**Sus scrofa Casein kinase II subunit alpha (CSNK2A1)**

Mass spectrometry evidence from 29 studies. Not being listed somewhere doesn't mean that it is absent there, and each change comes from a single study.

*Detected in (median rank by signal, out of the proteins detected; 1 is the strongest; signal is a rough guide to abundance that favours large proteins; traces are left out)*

  sperm | no. 150 of 1700 (1 study)
  sperm | no. 190 of 1500 (2 studies, 160 to 220)
  anterior pituitary cells | no. 710 of 6400 (1 study)
  IPEC-J2 cells (Sus scrofa with Salmonella enterica) | no. 460 of 2100 (1 study)
  IPEC-J2 cells | no. 470 of 2000 (1 study)
  ileum | no. 690 of 3300 (1 study)
  right atrium | no. 890 of 5200 (1 study)
  left atrium | no. 910 of 5200 (1 study)
  right ventricle | no. 910 of 5000 (1 study)
  pancreatic ductal organoids | no. 1200 of 8300 (1 study)
  cerebral cortex | no. 890 of 4600 (1 study)
  distal colon | no. 740 of 3200 (1 study)
  left ventricle | no. 960 of 5000 (1 study)
  stomach pylorus | no. 780 of 3000 (1 study)
  proximal colon | no. 870 of 3500 (1 study)
  caudate nucleus | no. 1100 of 5100 (1 study)
  jejunum | no. 930 of 3500 (1 study)
  endometrium | no. 1200 of 5100 (1 study)
  lung | no. 1100 of 4200 (2 studies)
  kidney | no. 1000 of 3300 (1 study)
  peripheral blood mononuclear cells | no. 930 of 2800 (1 study)
  small intestine submucosa | no. 640 of 1300 (1 study)
  cecum | no. 1100 of 3500 (1 study)
  artery | no. 900 of 2100 (1 study)
  fermented sausage (Sus scrofa with Lactococcus lactis) | no. 860 of 1900 (1 study)
  pancreas | no. 1700 of 6500 (2 studies, 1600 to 1800)
  granulosa cells | no. 1300 of 3700 (2 studies, 500 to 2100)
  heart left ventricle | no. 1300 of 3500 (1 study)
  stomach fundus | no. 1100 of 2400 (1 study)
  airway leukocytes | no. 1100 of 2400 (1 study)
  pituitary gland | no. 1900 of 6400 (1 study)
  heart | no. 1100 of 2400 (1 study)
  breast | no. 1200 of 2200 (1 study)
  lung upper lobe | no. 1400 of 2900 (1 study)
  lung lower lobe | no. 1500 of 3200 (1 study)
  liver | no. 2200 of 5600 (1 study)
  lung | no. 2100 of 4600 (1 study)
  duodenum | no. 1800 of 3500 (1 study)
  skeletal muscle | no. 2100 of 3000 (1 study)

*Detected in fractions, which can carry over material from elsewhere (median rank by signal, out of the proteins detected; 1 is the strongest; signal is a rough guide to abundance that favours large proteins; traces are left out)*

  blood plasma, depleted of abundant proteins | no. 180 of 1100 (1 study)